**Leucine-, isoleucine-, valine-, threonine-, and alanine-binding protein (braC), Pseudomonas aeruginosa**

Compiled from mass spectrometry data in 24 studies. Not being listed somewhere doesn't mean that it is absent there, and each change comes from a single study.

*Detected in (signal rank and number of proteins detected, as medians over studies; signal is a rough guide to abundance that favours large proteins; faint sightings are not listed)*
- pellicle biofilm  no. 17 of 1800 (1 study)
- cultured cells  no. 160 of 2300 (17 studies, middle half 65 to 310)
- intracellular in epithelial cells (Pseudomonas aeruginosa with Homo sapiens)  no. 430 of 4200 (1 study)
- cultured cells (Pseudomonas aeruginosa with Pseudomonas phage phiKZ)  no. 560 of 3000 (2 studies, 320 to 800)
- cultured cells (Pseudomonas aeruginosa with Achromobacter xylosoxidans)  no. 320 of 840 (1 study)
- cultured cells (Pseudomonas aeruginosa with Pseudomonas phage WCHPA-P1)  no. 1300 of 3400 (1 study)

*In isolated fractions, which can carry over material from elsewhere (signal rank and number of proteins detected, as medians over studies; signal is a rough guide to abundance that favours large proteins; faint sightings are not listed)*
- cultured cells, culture medium  no. 19 of 470 (2 studies, 7 to 31)
- cultured cells, cell surface  no. 61 of 930 (1 study)
- cultured cells, membranes  no. 130 of 3600 (1 study)
- cultured cells, culture medium (Pseudomonas aeruginosa with Achromobacter xylosoxidans)  no. 48 of 300 (1 study)
- cultured cells, soluble fraction  no. 350 of 2200 (1 study)
- cultured cells, extracellular vesicles  no. 290 of 1200 (1 study)

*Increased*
- hydrogen peroxide (2 h) vs untreated 2 h control [Pseudomonas aeruginosa clinical isolate LESB58 grown in cation-adjusted Mueller-Hinton broth]: 1.9× (n=4)

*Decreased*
- aztreonam (4 h) vs untreated 4 h control [Pseudomonas aeruginosa clinical isolate LESB58 grown in cation-adjusted Mueller-Hinton broth]: 8.4× (n=4)
- carbenicillin (4 h) vs untreated 4 h control [Pseudomonas aeruginosa clinical isolate LESB58 grown in cation-adjusted Mueller-Hinton broth]: 2.9× (n=4)
- piperacillin (4 h) vs untreated 4 h control [Pseudomonas aeruginosa clinical isolate LESB58 grown in cation-adjusted Mueller-Hinton broth]: 8.3× (n=4)
- carbenicillin (4 h) vs untreated 4 h control [Pseudomonas aeruginosa clinical isolate LESlike1 grown in cation-adjusted Mueller-Hinton broth]: 1.8× (n=4)